== Homo sapiens PTPRZ1 Receptor-type tyrosine-protein phosphatase zeta ==

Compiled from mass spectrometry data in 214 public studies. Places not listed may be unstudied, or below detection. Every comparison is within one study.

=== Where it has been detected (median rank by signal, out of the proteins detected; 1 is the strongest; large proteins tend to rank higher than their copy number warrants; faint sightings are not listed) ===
dentate gyrus  #110 of 4900 (1 study)
temporal cortex  #110 of 4800 (2 studies, 66 to 160)
hippocampal graft (Homo sapiens with Mus musculus)  #200 of 7600 (1 study)
brainstem  #160 of 4000 (1 study)
olfactory bulb  #180 of 3000 (2 studies, 88 to 280)
brain  #220 of 3800 (5 studies, 140 to 400)
glioblastoma tumor  #210 of 3100 (1 study)
dorsolateral prefrontal cortex  #200 of 2800 (1 study)
frontal cortex  #230 of 3500 (6 studies, 120 to 440)
hippocampus  #250 of 4100 (4 studies, 180 to 350)
premotor cortex  #250 of 3700 (1 study)
perirhinal cortex  #300 of 4900 (1 study)
temporal lobe  #270 of 3800 (1 study)
cerebral cortex  #300 of 4600 (6 studies, 110 to 440)
white matter  #200 of 2000 (6 studies, 100 to 510)
middle temporal gyrus  #260 of 3200 (1 study)
entorhinal cortex  #320 of 4800 (1 study)
sensorimotor cortex  #260 of 3200 (1 study)
substantia nigra  #270 of 3200 (4 studies, 150 to 600)
amygdala  #200 of 1700 (1 study)
CA1 region of hippocampus  #360 of 5300 (1 study)
parietal cortex  #310 of 3700 (1 study)
prefrontal cortex  #200 of 1600 (3 studies, 140 to 210)
cerebrospinal fluid  #140 of 740 (30 studies, middle half 120 to 160)
occipital cortex  #340 of 3800 (1 study)
cortical organoids  #380 of 4900 (3 studies, 300 to 960)
motor cortex  #310 of 3000 (1 study)
high-grade glioma  #330 of 3500 (2 studies, 300 to 370)
vitreous humor  #150 of 650 (2 studies, 73 to 220)
differentiated neural progenitor cells  #490 of 5900 (1 study)
cerebellum  #420 of 3700 (5 studies, 100 to 670)
medulla oblongata  #380 of 2900 (1 study)
cerebellar cortex  #320 of 1500 (1 study)
spinal cord  #250 of 820 (1 study)
frontal lobe  #510 of 3000 (1 study)
brain parenchyma  #240 of 570 (1 study)
aqueous humor  #310 of 780 (5 studies, 290 to 420)
subplate  #320 of 830 (1 study)
Purkinje cells  #650 of 3400 (1 study)
iPSC-derived neural cells  #1000 of 8300 (1 study)
patient-derived glioblastoma cells  #860 of 4100 (1 study)
GSC456 glioblastoma stem cells  #1400 of 7000 (1 study)
urine  #700 of 1900 (2 studies, 500 to 900)
glioblastoma  #800 of 2300 (5 studies, 200 to 1300)
striatum  #490 of 840 (1 study)
differentiated neurons  #1000 of 3200 (1 study)
cerebellar white matter  #530 of 890 (1 study)
dorsal subventricular zone  #510 of 770 (1 study)
LGG275 astrocytoma cells  #1500 of 5300 (1 study)
meninges  #1100 of 2800 (2 studies, 120 to 2000)
embryonic stem cells  #1700 of 7200 (5 studies, 980 to 3300)
cerebral organoids  #1700 of 6500 (6 studies, 84 to 4300)
epidermis  #1200 of 2600 (1 study)
medulloblastoma  #2100 of 8200 (1 study)
medulloblastoma tumor  #2100 of 8300 (1 study)
foreskin fibroblasts  #2300 of 9000 (1 study)
diffuse intrinsic pontine glioma cells  #1400 of 3300 (1 study)
embryoid bodies  #2100 of 7200 (1 study)
skin  #1900 of 5200 (3 studies, 1900 to 2600)
neural stem cells  #2500 of 8400 (2 studies, 1800 to 3300)
brain organoids (Homo sapiens with Oropouche virus)  #2000 of 5200 (1 study)
induced pluripotent stem cells  #2500 of 7700 (14 studies, middle half 2100 to 3300)
neural progenitor cells  #2500 of 7500 (2 studies, 1700 to 3300)
SU-DIPGXIII cells  #1500 of 2600 (1 study)
bronchoalveolar lavage fluid  #1300 of 2000 (1 study)
LP-1 cells  #2800 of 8100 (1 study)
iPSC-derived astrocytes  #2400 of 6100 (2 studies, 2000 to 2900)
induced neurons  #2900 of 8100 (2 studies, 1700 to 4000)
stem cell-derived cerebral organoids  #2400 of 5600 (1 study)
bronchial epithelial cells  #2000 of 3700 (1 study)
OPM-2 cells  #3000 of 8100 (1 study)
iPSC-derived astrocytes (Homo sapiens with JC polyomavirus)  #2900 of 7600 (1 study)
choroid plexus organoids  #2700 of 6300 (1 study)
midbrain organoids  #2200 of 4400 (2 studies, 1000 to 3400)
craniopharyngioma  #2000 of 3600 (1 study)
neuroepithelial stem cells  #2100 of 3200 (1 study)
head and neck squamous cell carcinoma tumor  #3800 of 9200 (1 study)
N/TERT-1 keratinocytes  #3400 of 6900 (1 study)
telencephalic organoids  #3200 of 5900 (1 study)
H9 embryonic stem cells  #2800 of 4600 (1 study)
iPSC-derived midbrain progenitor cells  #3400 of 6700 (1 study)
iPSC-derived retinal pigment epithelium  #3700 of 7600 (1 study)
MEL202 R625G-DEG cells  #3900 of 7900 (1 study)
NT2-D1 cells  #3000 of 4800 (1 study)
iPS cells  #2900 of 4300 (3 studies, 2200 to 4400)
melanoma  #3900 of 7400 (2 studies, 2800 to 5000)
iPSC-derived neuronal cells  #4100 of 7600 (1 study)
iPSC-derived cardiomyocytes  #4400 of 8600 (2 studies, 3700 to 5100)
SCaBER cells  #3500 of 5400 (1 study)
U251 cells  #4000 of 6600 (2 studies, 3500 to 4500)
organotypic epidermis  #4200 of 6700 (1 study)
esophagus  #4100 of 6000 (1 study)
RKO cells  #4800 of 7000 (1 study)
retinal pigment epithelium  #4800 of 7100 (1 study)
KYSE-270 cells  #5500 of 8300 (1 study)
lung  #6200 of 9800 (2 studies, 5400 to 6900)

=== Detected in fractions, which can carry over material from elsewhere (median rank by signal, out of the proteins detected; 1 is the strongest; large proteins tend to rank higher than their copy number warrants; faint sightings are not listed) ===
Man-13 embryonic stem cells, culture medium  #36 of 2300 (1 study)
HaCaT cells, cell surface  #32 of 1100 (1 study)
hippocampus, RIPA buffer extract  #110 of 4200 (1 study)
MIA PaCa-2 cells, cell surface  #72 of 1300 (1 study)
hippocampus, lysis buffer extract  #130 of 4300 (1 study)
frontal cortex, aggregate-depleted supernatant  #99 of 1500 (1 study)
cerebral cortex, synaptoneurosomes  #190 of 5400 (1 study)
cerebrospinal fluid, depleted of abundant proteins  #80 of 750 (3 studies, 73 to 130)
MIA PaCa-2 cells, culture medium  #100 of 1100 (1 study)
prefrontal cortex, large extracellular vesicles  #100 of 1100 (1 study)
iPSC-derived astrocytes, culture medium  #180 of 3100 (1 study)
white matter, extracellular vesicles  #200 of 3500 (1 study)
Brodmann area 39 cortex, sarkosyl-insoluble fraction  #120 of 1200 (1 study)
angular gyrus, sarkosyl-insoluble fraction  #310 of 7500 (1 study)
plasma cells, cell surface  #230 of 3500 (1 study)
induced pluripotent stem cells, culture medium  #170 of 1600 (1 study)
angular gyrus, Sarkosyl-soluble fraction  #290 of 4000 (1 study)
spinal cord, synaptoneurosomes  #350 of 5500 (1 study)
glioblastoma cells, culture medium  #260 of 2300 (1 study)
cerebrospinal fluid, bead-enriched fraction  #180 of 880 (1 study)
cerebrospinal fluid, extracellular vesicles  #230 of 1300 (1 study)
fetal cortex cerebroids, cellular CHAPS-soluble fraction  #350 of 2700 (1 study)
retina, lysis buffer extract  #480 of 4400 (1 study)
brain, total lysate  #240 of 1100 (1 study)
cingulate gyrus, sarkosyl-insoluble fraction  #250 of 1100 (1 study)
frontal cortex, high-speed pellet  #260 of 1100 (1 study)
brain, sarkosyl-insoluble fraction  #400 of 2500 (1 study)
retina, RIPA buffer extract  #570 of 4600 (1 study)
iPSC-derived astrocytes, extracellular vesicles  #450 of 2700 (1 study)
blood serum, depleted of abundant proteins  #310 of 1100 (1 study)
HEK293 cells, culture medium  #340 of 1300 (1 study)
NCI-H2081 cells, culture medium  #410 of 1400 (1 study)
keratinocytes, culture medium  #470 of 1600 (1 study)
T128 cells, cell surface  #730 of 2800 (1 study)
blood plasma, depleted of abundant proteins  #660 of 2200 (3 studies, 110 to 760)
N/TERT keratinocytes, cell surface  #760 of 2800 (1 study)
fetal cortex cerebroids, soluble ECM fraction  #820 of 2800 (1 study)
HBEC34-KT cells, culture medium  #1100 of 5000 (1 study)
cerebral cortex, microvessels  #1600 of 6100 (1 study)
glioblastoma cells, mitochondria-associated membranes  #2100 of 7500 (1 study)

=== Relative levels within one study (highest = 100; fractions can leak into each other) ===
esophagus cancer cell lines 100, upper aerodigestive tract cancer cell lines 84, central nervous system cancer cell lines 67, skin cancer cell lines 30, down to stomach cancer cell lines 8
induced pluripotent stem cells 100, embryoid bodies 52, foreskin fibroblasts 13
induced pluripotent stem cells 100, RKO cells 19, HT-29 cells 13
embryoid bodies 100, embryonic stem cells 94, foreskin fibroblasts 50
embryonic stem cells 100, embryoid bodies 37, foreskin fibroblasts 36
LC4-1 cells 100, P30-OHKUBO cells 93, Kasumi-9 cells 30, TALL-104 cells 15, down to TMD5 cells 3
spinal cord 100, subplate 95, cerebral cortex 38, striatum 35, down to cerebellar cortex 17

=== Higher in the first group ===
day 70 vs day 0 of differentiation — human cerebral organoids derived from stem cells — 1.4x (n=4)
day 120 vs day 0 of differentiation — human cerebral organoids derived from stem cells — 1.6x (n=4)
cortical organoids (IDMA medium) vs undifferentiated iPSCs — 10-week cortical organoids differentiated from human induced pluripotent stem cells vs human induced pluripotent stem cells (UCLiOO017-A-1 line) — 4.4x (n=3)
30 days of differentiation vs undifferentiated stem cells — human neocortex-derived neuroepithelial stem cell cultures — 2.9x (n=3)
60 days of differentiation vs undifferentiated stem cells — human neocortex-derived neuroepithelial stem cell cultures — 3.9x (n=3)
90 days of differentiation vs undifferentiated stem cells — human neocortex-derived neuroepithelial stem cell cultures — 4.6x (n=3)
120 days of differentiation vs undifferentiated stem cells — human neocortex-derived neuroepithelial stem cell cultures — 3.7x (n=2)
YRDC knockdown vs control knockdown, both in high threonine medium — human GSC456 glioblastoma stem cells — 1.4x (n=4)
FAM134A/B/C, TEX264 and CCPG1 quintuple knockout vs wild type — day-12 induced neurons derived from human H9 embryonic stem cells — 1.3x (n=3)
iPSC 201B7 vs parental dermal fibroblasts — human induced pluripotent stem cells 201B7 vs human dermal fibroblasts HDF1388 in culture — quantified only in iPSC (n=3)
day 60 vs day 5 of maturation, cTnC D65A mutant — human iPSC-derived cardiomyocytes — 4x (n=3)
squamous cell carcinoma vs adenocarcinoma — early-stage non-small cell lung cancer tumours — 2.8x (n=32)
day 8 vs day 0 of neuronal induction, 2D culture — human ReNcell neural stem cells differentiated into neurons — 1.6x (n=2)
day 18 vs day 0 of neuronal induction, 2D culture — human ReNcell neural stem cells differentiated into neurons — 1.8x (n=2)
temozolomide for 13 days vs untreated — human U251 glioblastoma cells under continuous temozolomide treatment — 1.5x (n=5)

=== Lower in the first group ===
COVID-19 patients vs healthy controls — high-abundance-protein-depleted serum from adult humans — 1.3x (n=7)
prototypic OROV BeAn infection vs mock — brain organoids derived from human induced pluripotent stem cells — 1.9x (n=3)
subarachnoid hemorrhage vs control — cerebrospinal fluid from human patients — 1.8x (n=4)
embryoid bodies vs iPSCs — embryoid bodies differentiated from human hi12 iPSCs vs human hi12 induced pluripotent stem cells — 1.9x (n=3)
embryoid body differentiation vs undifferentiated stem cells — embryoid bodies differentiated from human HS980 embryonic stem cells vs human HS980 embryonic stem cells — 2.7x (n=3)
induced hepatocytes vs iPSCs, both control — induced hepatocytes differentiated from human iPSCs in culture vs human induced pluripotent stem cells — quantified only in iPSC control (n=5)
day 1 vs day 0 of neuronal differentiation — H9 human embryonic stem cells differentiating into induced neurons by NGN2 induction — 2.8x (n=2)
day 2 vs day 0 of neuronal differentiation — H9 human embryonic stem cells differentiating into induced neurons by NGN2 induction — 5.2x (n=2)
day 4 vs day 0 of neuronal differentiation — H9 human embryonic stem cells differentiating into induced neurons by NGN2 induction — 7.9x (n=2)
day 6 vs day 0 of neuronal differentiation — H9 human embryonic stem cells differentiating into induced neurons by NGN2 induction — 9.5x (n=2); this study has 4 more such comparisons
day 7 of neuronal induction vs undifferentiated iPSCs — human iPSC-derived cells carrying doxycycline-inducible NGN2, cultured feeder-free — 18x (n=3)
day 14 of neuronal induction vs undifferentiated iPSCs — human iPSC-derived cells carrying doxycycline-inducible NGN2, cultured feeder-free — 4.2x (n=3)
lesional vs non-lesional skin of psoriasis patients — laser-microdissected inner epidermis (excluding stratum corneum) of human skin biopsies — 1.5x (n=8)
lesional psoriasis skin vs healthy control skin — laser-microdissected inner epidermis (excluding stratum corneum) of human skin biopsies — 1.7x (n=8)
JC polyomavirus infection (day 21) vs mock infection — small extracellular vesicles from the supernatant of human iPSC-derived astrocytes — 1.7x (n=4)
JC polyomavirus infection (day 28) vs mock infection — small extracellular vesicles from the supernatant of human iPSC-derived astrocytes — 2.5x (n=4)
TNFα and IL-1β stimulation (14 days) vs unstimulated — small extracellular vesicles from the supernatant of human iPSC-derived astrocytes — 3.7x (n=5)
day 17 of differentiation vs day 0 — human induced pluripotent stem cells differentiated into keratinocytes in culture — 3.5x (n=5)
day 3 of neuronal differentiation vs undifferentiated iPSCs — human KOLF2.1J iPSCs differentiated into neurons in culture — 8.7x (n=5)
day 10 of neuronal differentiation vs undifferentiated iPSCs — human KOLF2.1J iPSCs differentiated into neurons in culture — 21x (n=5)
day 14 of neuronal differentiation vs undifferentiated iPSCs — human KOLF2.1J iPSCs differentiated into neurons in culture — quantified only in day 0 (n=5)
day 21 of neuronal differentiation vs undifferentiated iPSCs — human KOLF2.1J iPSCs differentiated into neurons in culture — 17x (n=5)
day 28 of neuronal differentiation vs undifferentiated iPSCs — human KOLF2.1J iPSCs differentiated into neurons in culture — 7.2x (n=5)
day 3 vs day 0 of doxycycline-induced NGN3 differentiation — human NGN3-inducible iPSC-derived neurons (NGN3m line) differentiated in culture — quantified only in Day 0 (n=3)
day 5 vs day 0 of doxycycline-induced NGN3 differentiation — human NGN3-inducible iPSC-derived neurons (NGN3m line) differentiated in culture — quantified only in Day 0 (n=3)
day 4 of differentiation vs day 0 iPSCs — human Ff-I01 iPSCs differentiated into hepatocyte-like cells in 2D culture — 13x (n=2)
day 7 of differentiation vs day 0 iPSCs — human Ff-I01 iPSCs differentiated into hepatocyte-like cells in 2D culture — 20x (n=3)
day 9 of differentiation vs day 0 iPSCs — human Ff-I01 iPSCs differentiated into hepatocyte-like cells in 2D culture — 19x (n=3)
day 11 of differentiation vs day 0 iPSCs — human Ff-I01 iPSCs differentiated into hepatocyte-like cells in 2D culture — 18x (n=3); this study has 3 more such comparisons
palbociclib (7 days) vs DMSO — serum-free culture medium of human MDA-MB-231 breast cancer cells — 1.9x (n=3)
12 h after enzymatic dissociation vs undissociated monolayer — human induced pluripotent stem cell-derived retinal pigment epithelium monolayers — 1.8x (n=3)
48 h after enzymatic dissociation vs undissociated monolayer — human induced pluripotent stem cell-derived retinal pigment epithelium monolayers — 1.9x (n=3)
10 µM L41 (72 h) vs untreated — human U251 glioblastoma cells — 1.9x (n=3)
DYRK1A knockdown (doxycycline 72 h) vs same cells without doxycycline — human U251 glioblastoma cells carrying doxycycline-inducible shRNA — 1.6x (n=3)
temozolomide for 3 days vs untreated — human U251 glioblastoma cells under continuous temozolomide treatment — 2.2x (n=5)
temozolomide for 6 days vs untreated — human U251 glioblastoma cells under continuous temozolomide treatment — 4.5x (n=5)
temozolomide for 21 days vs untreated — human U251 glioblastoma cells under continuous temozolomide treatment — 2.9x (n=5)

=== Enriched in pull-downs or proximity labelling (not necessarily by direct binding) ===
biotinylated glycoproteins vs non-biotinylated background, parental cells — cell surface of human 293T cells — 520x (n=4)
endocytosed biotinylated capture vs control capture, hypoxia — streptavidin pull-downs from patient-derived glioblastoma culture U3047MG — 4.4x (n=3)

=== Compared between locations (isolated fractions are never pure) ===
density fraction 4 (endo-lysosomal-enriched EVs) vs fraction 1 (plasma membrane-enriched EVs) — extracellular vesicles isolated by density gradient from postmortem brain tissue of individuals with Alzheimer's disease — 1.7x lower (n=8)
density fraction 8 vs fraction 1 — extracellular vesicles isolated by density gradient from postmortem brain tissue of individuals with Alzheimer's disease — 2.1x lower (n=5)
isolated cerebral vessels vs bulk cortical tissue — cortical brain tissue of healthy adult humans — 13x lower (n=4)
extracellular vesicles vs input CSF — Homo sapiens cerebrospinal fluid — 2x lower (n=2, technical repeats)
fibroblasts vs iPSCs — Homo sapiens — 7.2x lower (n=3)
foreskin fibroblasts vs H9 embryonic stem cells — Homo sapiens — 1.9x lower (n=3)
foreskin fibroblasts vs HS980 embryonic stem cells — Homo sapiens — 2.6x lower (n=3)
HT-29 cells vs iPSCs — Homo sapiens — 7.2x lower (n=3)
large EVs vs small EVs, both from non-demented controls — Homo sapiens prefrontal cortex — 2.3x higher (n=3, technical repeats)
RKO cells vs iPSCs — Homo sapiens — 5.2x lower (n=3)
spinal cord vs cerebral cortex — formalin-fixed paraffin-embedded mid-gestation human fetal brain tissue (14-16 gestational weeks) — 2.2x higher (n=6)

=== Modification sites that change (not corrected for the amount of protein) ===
S2055 phosphorylation (P23471): 10 µM L41 (72 h) vs untreated — human U251 glioblastoma cells — 1.8x lower (n=4)
S2310 phosphorylation (P23471): 10 µM L41 (72 h) vs untreated — human U251 glioblastoma cells — 2.3x lower (n=4)